Os11g0186200 (Aldehyde dehydrogenase) in Oryza sativa

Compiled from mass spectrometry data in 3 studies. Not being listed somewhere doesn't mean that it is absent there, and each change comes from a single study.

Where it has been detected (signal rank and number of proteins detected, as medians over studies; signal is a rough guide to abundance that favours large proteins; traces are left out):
leaf [rank 940 of 7800 (3 studies, 760 to 3900)]
seed [rank 1600 of 6000 (1 study)]

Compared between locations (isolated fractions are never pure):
Oryza sativa; seed vs leaf: 2.4× lower (n=3)